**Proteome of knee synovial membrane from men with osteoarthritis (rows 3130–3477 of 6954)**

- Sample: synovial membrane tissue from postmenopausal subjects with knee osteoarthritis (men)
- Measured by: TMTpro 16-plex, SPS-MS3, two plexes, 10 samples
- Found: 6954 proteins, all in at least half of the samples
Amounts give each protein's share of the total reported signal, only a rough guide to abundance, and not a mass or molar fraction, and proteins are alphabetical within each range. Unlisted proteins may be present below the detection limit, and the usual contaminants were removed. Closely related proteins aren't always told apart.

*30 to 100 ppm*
Symbol	Protein name
ABCA1	Phospholipid-transporting ATPase ABCA1
ABCC1	Multidrug resistance-associated protein 1
ABCC4	ATP-binding cassette sub-family C member 4
ACP1	Low molecular weight phosphotyrosine protein phosphatase
ACP2	Lysosomal acid phosphatase
ACTR1B	Beta-centractin
ADAM9	Disintegrin and metalloproteinase domain-containing protein 9
ADNP	Activity-dependent neuroprotector homeobox protein
ADSS1	Adenylosuccinate synthetase isozyme 1
AGTRAP	Type-1 angiotensin II receptor-associated protein
AIFM2	Ferroptosis suppressor protein 1
AKAP1	A-kinase anchor protein 1, mitochondrial
AKR1C2	Aldo-keto reductase family 1 member C2
ALCAM	CD166 antigen
ANG	Angiogenin
ANXA3	Annexin A3
APP	Amyloid-beta precursor protein
AQP1	Aquaporin-1
ARHGAP10	Rho GTPase-activating protein 10
ARHGAP4	Rho GTPase-activating protein 4
ARSB	Arylsulfatase B
ASAP3	Arf-GAP with SH3 domain, ANK repeat and PH domain-containing protein 3
ATAD3A	ATPase family AAA domain-containing protein 3A
ATAD3B	ATPase family AAA domain-containing protein 3B
ATE1	Arginyl-tRNA--protein transferase 1
ATP5F1E	ATP synthase F(1) complex subunit epsilon, mitochondrial
ATP5ME	ATP synthase F(0) complex subunit e, mitochondrial
ATP5MJ	ATP synthase F(0) complex subunit j, mitochondrial
ATP9A	Probable phospholipid-transporting ATPase IIA
B3GLCT	Beta-1,3-glucosyltransferase
BABAM1	BRISC and BRCA1-A complex member 1
BACC1	BPTF-associated chromatin complex component 1
BCKDHA	2-oxoisovalerate dehydrogenase subunit alpha, mitochondrial
BCKDHB	2-oxoisovalerate dehydrogenase subunit beta, mitochondrial
BCL2L13	Bcl-2-like protein 13
BCS1L	Mitochondrial chaperone BCS1
BMP2K	BMP-2-inducible protein kinase
BNIP2	BCL2/adenovirus E1B 19 kDa protein-interacting protein 2
BOLA2	BolA-like protein 2
BPTF	Nucleosome-remodeling factor subunit BPTF
BST1	ADP-ribosyl cyclase/cyclic ADP-ribose hydrolase 2
C11orf54	Ester hydrolase C11orf54
CASP4	Caspase-4
CBX1	Chromobox protein homolog 1
CCDC127	Coiled-coil domain-containing protein 127
CCDC9	Coiled-coil domain-containing protein 9
CD163L1	Scavenger receptor cysteine-rich type 1 protein M160
CD53	Leukocyte surface antigen CD53
CD93	Complement component C1q receptor
CDK2	Cyclin-dependent kinase 2
CELF2	CUGBP Elav-like family member 2
CEP170	Centrosomal protein of 170 kDa
CEPT1	Choline/ethanolaminephosphotransferase 1
CHD1L	Chromodomain-helicase-DNA-binding protein 1-like
CHORDC1	Cysteine and histidine-rich domain-containing protein 1
CHTOP	Chromatin target of PRMT1 protein
CHUK	Inhibitor of nuclear factor kappa-B kinase subunit alpha
CLEC11A	C-type lectin domain family 11 member A
CLPX	ATP-dependent clpX-like chaperone, mitochondrial
CMTR1	Cap-specific mRNA (nucleoside-2'-O-)-methyltransferase 1
CNNM3	Metal transporter CNNM3
CNPY4	Protein canopy homolog 4
COA7	Cytochrome c oxidase assembly factor 7
COASY	Bifunctional coenzyme A synthase
COL28A1	Collagen alpha-1(XXVIII) chain
COMMD3	COMM domain-containing protein 3
COPG2	Coatomer subunit gamma-2
COX7A2L	Cytochrome c oxidase subunit 7A2-like, mitochondrial
CPSF2	Cleavage and polyadenylation specificity factor subunit 2
CPSF3	Cleavage and polyadenylation specificity factor subunit 3
CPVL	Probable serine carboxypeptidase CPVL
CRBN	Protein cereblon
CRYZL1	Quinone oxidoreductase-like protein 1
CTBS	Di-N-acetylchitobiase
CTNNBL1	Beta-catenin-like protein 1
CWF19L1	CWF19-like protein 1
CYB5R2	NADH-cytochrome b5 reductase 2
DAD1	Dolichyl-diphosphooligosaccharide--protein glycosyltransferase subunit DAD1
DCAF1	DDB1- and CUL4-associated factor 1
DCTN6	Dynactin subunit 6
DDB2	DNA damage-binding protein 2
DDX18	ATP-dependent RNA helicase DDX18
DENND3	DENN domain-containing protein 3
DHX57	Putative ATP-dependent RNA helicase DHX57
DIP2C	Disco-interacting protein 2 homolog C
DLC1	Rho GTPase-activating protein 7
DMTN	Dematin
DNAAF5	Dynein axonemal assembly factor 5
DNAJC5	DnaJ homolog subfamily C member 5
DNMT1	DNA (cytosine-5)-methyltransferase 1
DR1	Protein Dr1
EBNA1BP2	Probable rRNA-processing protein EBP2
EEF2K	Eukaryotic elongation factor 2 kinase
EIF2B2	Translation initiation factor eIF2B subunit beta
EIF3K	Eukaryotic translation initiation factor 3 subunit K
EIF5A	Eukaryotic translation initiation factor 5A-1
EMB	Embigin
ENY2	Transcription and mRNA export factor ENY2
EPM2AIP1	EPM2A-interacting protein 1
ERH	Enhancer of rudimentary homolog
EXOSC7	Exosome complex component RRP42
FAM136A	Protein FAM136A
FBLN5	Fibulin-5
FKBP2	Peptidyl-prolyl cis-trans isomerase FKBP2
FMO3	Flavin-containing monooxygenase 3
FN3K	Fructosamine-3-kinase
FNBP1L	Formin-binding protein 1-like
FNTB	Protein farnesyltransferase subunit beta
GALE	UDP-glucose 4-epimerase
GALK2	N-acetylgalactosamine kinase
GATB	Glutamyl-tRNA(Gln) amidotransferase subunit B, mitochondrial
GGH	Gamma-glutamyl hydrolase
GIMAP1	GTPase IMAP family member 1
GJA1	Gap junction alpha-1 protein
GLA	Alpha-galactosidase A
GLYR1	Cytokine-like nuclear factor N-PAC
GMIP	GEM-interacting protein
GNA11	Guanine nucleotide-binding protein subunit alpha-11
GNAI1	Guanine nucleotide-binding protein G(i) subunit alpha-1
GNPDA2	Glucosamine-6-phosphate deaminase 2
GOLGA1	Golgin subfamily A member 1
GPAA1	GPI-anchor transamidase component GPAA1
GPATCH8	G patch domain-containing protein 8
GPHN	Gephyrin
GPX8	Probable glutathione peroxidase 8
GRWD1	Glutamate-rich WD repeat-containing protein 1
GTF3C1	General transcription factor 3C polypeptide 1
H1-3	Histone H1.3
HCCS	Holocytochrome c-type synthase
HDAC1	Histone deacetylase 1
HDAC4	Histone deacetylase 4
HGFAC	Hepatocyte growth factor activator serine protease
HIBADH	3-hydroxyisobutyrate dehydrogenase, mitochondrial
HINT1	Adenosine 5'-monophosphoramidase HINT1
HOOK2	Protein Hook homolog 2
HPCAL1	Hippocalcin-like protein 1
IGFBP5	Insulin-like growth factor-binding protein 5
IGLV9-49	Immunoglobulin lambda variable 9-49
ILKAP	Integrin-linked kinase-associated serine/threonine phosphatase 2C
IMPACT	Protein IMPACT
INTS13	Integrator complex subunit 13
IRAG1	Inositol 1,4,5-triphosphate receptor associated 1
ISG15	Ubiquitin-like protein ISG15
ISLR	Immunoglobulin superfamily containing leucine-rich repeat protein
ITPA	Inosine triphosphate pyrophosphatase
ITPRID2	Protein ITPRID2
KDM1A	Lysine-specific histone demethylase 1A
KDSR	3-ketodihydrosphingosine reductase
KIF3B	Kinesin-like protein KIF3B
KIFBP	KIF-binding protein
KPNA3	Importin subunit alpha-4
KPNA6	Importin subunit alpha-7
KRT7	Keratin, type II cytoskeletal 7
KYNU	Kynureninase
LBP	Lipopolysaccharide-binding protein
LCLAT1	Lysocardiolipin acyltransferase 1
LCMT1	Leucine carboxyl methyltransferase 1
LDB3	LIM domain-binding protein 3
LETMD1	LETM1 domain-containing protein 1
LGALSL	Galectin-related protein
LHFPL2	LHFPL tetraspan subfamily member 2 protein
LPGAT1	Acyl-CoA:lysophosphatidylglycerol acyltransferase 1
LRRC17	Leucine-rich repeat-containing protein 17
LSM4	U6 snRNA-associated Sm-like protein LSm4
LSP1	Lymphocyte-specific protein 1
MAGT1	Dolichyl-diphosphooligosaccharide--protein glycosyltransferase subunit MAGT1
MAMDC2	MAM domain-containing protein 2
MAP7D3	MAP7 domain-containing protein 3
MAVS	Mitochondrial antiviral-signaling protein
MCEE	Methylmalonyl-CoA epimerase, mitochondrial
MCM4	DNA replication licensing factor MCM4
METTL3	N(6)-adenosine-methyltransferase catalytic subunit METTL3
MFAP4	Microfibril-associated glycoprotein 4
MGMT	Methylated-DNA--protein-cysteine methyltransferase
MIPEP	Mitochondrial intermediate peptidase
MMP14	Matrix metalloproteinase-14
MRPL44	Large ribosomal subunit protein mL44
MRPL49	Large ribosomal subunit protein mL49
MRRF	Ribosome-recycling factor, mitochondrial
MSH6	DNA mismatch repair protein Msh6
MT2A	Metallothionein-2
MTPAP	Poly(A) RNA polymerase, mitochondrial
MTX2	Metaxin-2
MX2	Interferon-induced GTP-binding protein Mx2
NAA35	N-alpha-acetyltransferase 35, NatC auxiliary subunit
NADSYN1	Glutamine-dependent NAD(+) synthetase
NARS2	Asparaginyl-tRNA synthetase
NBN	Nibrin
NDUFAB1	Acyl carrier protein, mitochondrial
NDUFAF1	Complex I intermediate-associated protein 30, mitochondrial
NDUFB5	NADH dehydrogenase [ubiquinone] 1 beta subcomplex subunit 5, mitochondrial
NDUFS6	NADH dehydrogenase [ubiquinone] iron-sulfur protein 6, mitochondrial
NEDD4L	E3 ubiquitin-protein ligase NEDD4-like
NF2	Merlin
NFU1	NFU1 iron-sulfur cluster scaffold homolog, mitochondrial
NGLY1	Peptide-N(4)-(N-acetyl-beta-glucosaminyl)asparagine amidase
NISCH	Nischarin
NMRAL1	NmrA-like family domain-containing protein 1
NOC3L	Nucleolar complex protein 3 homolog
NOS3	Nitric oxide synthase 3
NOSTRIN	Nostrin
NPL	N-acetylneuraminate lyase
NR3C1	Glucocorticoid receptor
NT5C2	Cytosolic purine 5'-nucleotidase
NT5C3A	Cytosolic 5'-nucleotidase 3A
NUCKS1	Nuclear ubiquitous casein and cyclin-dependent kinase substrate 1
NUDCD1	NudC domain-containing protein 1
NUDT16L1	Tudor-interacting repair regulator protein
NUFIP2	FMR1-interacting protein NUFIP2
NUMB	Protein numb homolog
NUP85	Nuclear pore complex protein Nup85
OBSL1	Obscurin-like protein 1
OCRL	Inositol polyphosphate 5-phosphatase OCRL
ODR4	Protein odr-4 homolog
OGA	Protein O-GlcNAcase
OGFR	Opioid growth factor receptor
OSBPL1A	Oxysterol-binding protein-related protein 1
P3H3	Prolyl 3-hydroxylase 3
PARL	Presenilin-associated rhomboid-like protein, mitochondrial
PHF3	PHD finger protein 3
PHIP	PH-interacting protein
PIGK	GPI-anchor transamidase
PIGS	GPI-anchor transamidase component PIGS
PLCB1	1-phosphatidylinositol 4,5-bisphosphate phosphodiesterase beta-1
PLPP3	Phospholipid phosphatase 3
PNKP	Bifunctional polynucleotide phosphatase/kinase
POGZ	Pogo transposable element with ZNF domain
POLDIP3	Polymerase delta-interacting protein 3
POLR1B	DNA-directed RNA polymerase I subunit RPA2
POLR2C	DNA-directed RNA polymerase II subunit RPB3
PPIP5K2	Inositol hexakisphosphate and diphosphoinositol-pentakisphosphate kinase 2
PPP2R5C	Serine/threonine-protein phosphatase 2A 56 kDa regulatory subunit gamma isoform
PPP2R5D	Serine/threonine-protein phosphatase 2A 56 kDa regulatory subunit delta isoform
PREPL	Prolyl endopeptidase-like
PRPS1	Ribose-phosphate pyrophosphokinase 1
PSME3	Proteasome activator complex subunit 3
PTCD3	Small ribosomal subunit protein mS39
PTGR3	Prostaglandin reductase 3
PTPRA	Receptor-type tyrosine-protein phosphatase alpha
PTPRM	Receptor-type tyrosine-protein phosphatase mu
PUM1	Pumilio homolog 1
PUM3	Pumilio homolog 3
RAB28	Ras-related protein Rab-28
RAB5B	Ras-related protein Rab-5B
RABEP2	Rab GTPase-binding effector protein 2
RABL6	Rab-like protein 6
RALBP1	RalA-binding protein 1
RASA3	Ras GTPase-activating protein 3
RASAL2	Ras GTPase-activating protein nGAP
RASIP1	Ras-interacting protein 1
RBCK1	RanBP-type and C3HC4-type zinc finger-containing protein 1
RBM26	RNA-binding protein 26
RBPJ	Recombining binding protein suppressor of hairless
RDH14	Retinol dehydrogenase 14
RDH5	Retinol dehydrogenase 5
REEP3	Receptor expression-enhancing protein 3
REEP4	Receptor expression-enhancing protein 4
RGN	Regucalcin
RHOT2	Mitochondrial Rho GTPase 2
RINT1	RAD50-interacting protein 1
RNF123	E3 ubiquitin-protein ligase RNF123
RNF40	E3 ubiquitin-protein ligase BRE1B
RPA2	Replication protein A 32 kDa subunit
RPE	Ribulose-phosphate 3-epimerase
RPF2	Ribosome production factor 2 homolog
RPL37A	Large ribosomal subunit protein eL43
RPRD2	Regulation of nuclear pre-mRNA domain-containing protein 2
RPS27	Small ribosomal subunit protein eS27
RRP12	RRP12-like protein
RTCA	RNA 3'-terminal phosphate cyclase
RTN2	Reticulon-2
RXRA	Retinoic acid receptor RXR-alpha
S100A16	Protein S100-A16
SAR1A	Small COPII coat GTPase SAR1A
SCAMP1	Secretory carrier-associated membrane protein 1
SCCPDH	Saccharopine dehydrogenase-like oxidoreductase
SDK1	Protein sidekick-1
SEC23B	Protein transport protein Sec23B
SELL	L-selectin
SESTD1	SEC14 domain and spectrin repeat-containing protein 1
SETMAR	Histone-lysine N-methyltransferase SETMAR
SF3A2	Splicing factor 3A subunit 2
SGSH	N-sulphoglucosamine sulphohydrolase
SGTB	Small glutamine-rich tetratricopeptide repeat-containing protein beta
SIPA1L1	Signal-induced proliferation-associated 1-like protein 1
SLC27A1	Long-chain fatty acid transport protein 1
SLC27A3	Long-chain fatty acid transport protein 3
SLC30A5	Proton-coupled zinc antiporter SLC30A5
SLC39A7	Zinc transporter SLC39A7
SLTM	SAFB-like transcription modulator
SMAD4	Mothers against decapentaplegic homolog 4
SMAP2	Stromal membrane-associated protein 2
SMARCE1	SWI/SNF-related matrix-associated actin-dependent regulator of chromatin subfamily E member 1
SMG1	Serine/threonine-protein kinase SMG1
SNRNP40	U5 small nuclear ribonucleoprotein 40 kDa protein
SNRPC	U1 small nuclear ribonucleoprotein C
SOX5	Transcription factor SOX-5
SPECC1L	Cytospin-A
SRBD1	S1 RNA-binding domain-containing protein 1
SRGAP2	SLIT-ROBO Rho GTPase-activating protein 2
SRPX2	Sushi repeat-containing protein SRPX2
SSH3	Protein phosphatase Slingshot homolog 3
STAG2	Cohesin subunit SA-2
STAM2	Signal transducing adapter molecule 2
STAU1	Double-stranded RNA-binding protein Staufen homolog 1
STX11	Syntaxin-11
STX2	Syntaxin-2
STXBP2	Syntaxin-binding protein 2
SUMF2	Inactive C-alpha-formylglycine-generating enzyme 2
SURF6	Surfeit locus protein 6
TAX1BP1	Tax1-binding protein 1
TBC1D8B	TBC1 domain family member 8B
TBL1XR1	F-box-like/WD repeat-containing protein TBL1XR1
TCIRG1	V-type proton ATPase 116 kDa subunit a 3
THEM6	Protein THEM6
THOC1	THO complex subunit 1
THOC2	THO complex subunit 2
TIAL1	Nucleolysin TIAR
TIMMDC1	Complex I assembly factor TIMMDC1, mitochondrial
TLR2	Toll-like receptor 2
TMEM119	Transmembrane protein 119
TMEM205	Transmembrane protein 205
TOM1L2	TOM1-like protein 2
TOR1A	Torsin-1A
TP53I3	Quinone oxidoreductase PIG3
TRAF2	TNF receptor-associated factor 2
TRAF6	TNF receptor-associated factor 6
TRAPPC4	Trafficking protein particle complex subunit 4
TRIM33	E3 ubiquitin-protein ligase TRIM33
TRIM38	E3 ubiquitin-protein ligase TRIM38
TSC1	Hamartin
TSR1	Pre-rRNA-processing protein TSR1 homolog
TTC27	Tetratricopeptide repeat protein 27
UBE2V1	Ubiquitin-conjugating enzyme E2 variant 1
UFD1	Ubiquitin recognition factor in ER-associated degradation protein 1
USP48	Ubiquitin carboxyl-terminal hydrolase 48
VASN	Vasorin
VAV2	Guanine nucleotide exchange factor VAV2
VPS52	Vacuolar protein sorting-associated protein 52 homolog
VRK1	Serine/threonine-protein kinase VRK1
WDR12	Ribosome biogenesis protein WDR12
WDR5	WD repeat-containing protein 5
WDR82	WD repeat-containing protein 82
XPO5	Exportin-5
YTHDC2	3'-5' RNA helicase YTHDC2
ZC3HAV1L	Zinc finger CCCH-type antiviral protein 1-like
ZNFX1	NFX1-type zinc finger-containing protein 1
ZRANB2	Zinc finger Ran-binding domain-containing protein 2